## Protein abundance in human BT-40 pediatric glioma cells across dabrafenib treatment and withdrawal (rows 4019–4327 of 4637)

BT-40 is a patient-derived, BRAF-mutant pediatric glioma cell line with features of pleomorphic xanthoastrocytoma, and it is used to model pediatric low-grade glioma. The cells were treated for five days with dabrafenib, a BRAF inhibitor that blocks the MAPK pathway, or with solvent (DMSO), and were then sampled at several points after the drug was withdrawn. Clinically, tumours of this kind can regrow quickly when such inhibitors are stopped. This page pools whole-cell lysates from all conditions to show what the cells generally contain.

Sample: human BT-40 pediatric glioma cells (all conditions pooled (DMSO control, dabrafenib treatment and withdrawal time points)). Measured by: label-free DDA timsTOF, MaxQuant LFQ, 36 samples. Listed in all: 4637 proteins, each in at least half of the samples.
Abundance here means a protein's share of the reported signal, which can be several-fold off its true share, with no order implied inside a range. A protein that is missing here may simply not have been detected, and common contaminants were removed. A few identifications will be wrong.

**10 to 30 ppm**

- ABHD12
- ABL1
- ABL2
- ACOT8
- ACP2
- ACYP1
- ADGRA2
- AFF4
- AGO1
- AK6
- AKT3
- ALG2
- ALG3
- ANKRD44
- ANKS1A
- ANKZF1
- ANTXR1
- APOBEC3B
- ARHGEF11
- ARHGEF18
- ARID2
- ARL4C
- ARMC9
- ASB6
- ATF7
- ATG101
- BAZ1A
- BCL10
- BECN1
- BET1L
- BLOC1S2
- BMPR2
- BNIP1
- BORCS6
- BTAF1
- C1orf50
- C1S
- CALCOCO1
- CAMK2G
- CANT1
- CAPN5
- CBLL1
- CCDC102A
- CCDC127
- CCNY
- CCPG1
- CD63
- CDC37L1
- CDC40
- CDK13
- CDK2
- CEP250
- CHD1
- CHID1
- CHMP2A
- CIZ1
- CLCN7
- CNOT7
- COA3
- COASY
- COIL
- COMMD2
- COMMD5
- COQ8B
- CRACD
- CSNK1G3/CSNK1G2
- CWC15
- CYP51A1
- DDX60L
- DENND3
- DENND4C
- DGKA
- DIMT1
- DKK2
- DNAJB6
- DOCK1
- DOK1
- DPY19L1
- DYRK1A
- EEFSEC
- EFR3A
- EIF2D
- ELP3
- EML1
- EP400
- EPG5
- EPHA4
- EPHB1
- EPN2
- EPS8L2
- ERCC2
- ERCC6L
- ERI3
- ESF1
- ETFDH
- EXOG
- EXOSC8
- EXTL2
- FAM111A
- FBXL18
- FBXO2
- FLOT2
- FSAF1
- FTSJ1
- GALC
- GCC1
- GDF15
- GEMIN4
- GET4
- GGPS1
- GLIPR1
- GLT8D1
- GNG10
- GOLGA1
- GTF3C2
- GTF3C5
- HABP4
- HAX1
- HCCS
- HEATR5A
- HERC1
- HIF1AN
- HLTF
- HTT
- HYI
- INPP1
- INTS7
- IQSEC1
- IREB2
- ISG20
- IVNS1ABP
- KIAA1671
- KIF15
- KIF1B
- KIF2C
- KIF3A
- KIF4A
- KPTN
- L3MBTL3
- LHPP
- LTBP3
- MAP1A
- MAP3K2
- MAZ
- MCAM
- MED1
- MED25
- MED27
- MED4
- MICOS13
- MICU2
- MIER1
- MIPEP
- MLH1
- MRPL11
- MRPS24
- MT-CO1
- MYO18A
- N4BP1
- NAGLU
- NANP
- NAV1
- NDC80
- NFIX
- NFX1
- NGEF
- NLE1
- NLRP1
- NOL8
- NOPCHAP1
- NPR2
- NR2C2AP
- NR3C1
- NSMCE2
- OBSL1
- OCRL
- OTULIN
- OVCA2
- OXSR1
- PAK4
- PCDHB11
- PCDHB13
- PCIF1
- PDE5A
- PGGHG
- PHKG2
- PIK3CA
- PITPNM1
- PLA2G15
- PLXNA1
- POLD1
- POLG
- POLR2M
- POMK
- PRC1
- PRCC
- PRIM1
- PRKD2
- PRMT9
- PRPF38B
- PRRX2
- PTDSS2
- PXK
- RAB27B
- RAB8A
- RALGAPB
- RASA3
- RB1
- RB1CC1
- RBM15B
- RDH13
- RELB
- RETREG2
- RGL2
- RHOT1
- RIN2
- RINT1
- RMC1
- RNF25
- RPAP1
- RRP36
- RSRC1
- RTKN
- RUNX1
- SAAL1
- SAP130
- SATB2
- SCO2
- SDCCAG8
- SETX
- SF3B4
- SFR1
- SIGMAR1
- SIL1
- SIRT6
- SLC1A3
- SLC25A20
- SLC25A40
- SLC29A1
- SLC35E1
- SLU7
- SMAP2
- SMG8
- SMTN
- SP110
- SPAST
- SPG7
- SPRED1
- SPRY2
- SRBD1
- SRPX
- SYF2
- TATDN3
- TBC1D23
- THG1L
- THOC7
- THTPA
- TIMP2
- TJP2
- TLE5
- TMEM181
- TMEM68
- TMEM70
- TNRC6A
- TNRC6B
- TPX2
- TRAPPC11
- TRAPPC8
- TRAPPC9
- TRIAP1
- TRIM47
- TRMT11
- TSC1
- TSEN15
- TTC21B
- TTC38
- TTC4
- TTI1
- TTL
- TUT1
- TYMP
- UBE2G1
- UBR3
- UBR7
- UNK
- URB1
- USP34
- VLDLR
- VTI1B
- WDR4
- WDR91
- WIPI2
- WNT5B
- XRN1
- YRDC
- ZC2HC1A
- ZC3HAV1L
- ZDHHC5
- ZFYVE1
- ZMIZ1
- ZNF280C
- ZNF330
- ZNF362
- ZNF428
- ZNF629
- ZNF644
- ZNF787
- ZNF830
- ZYG11B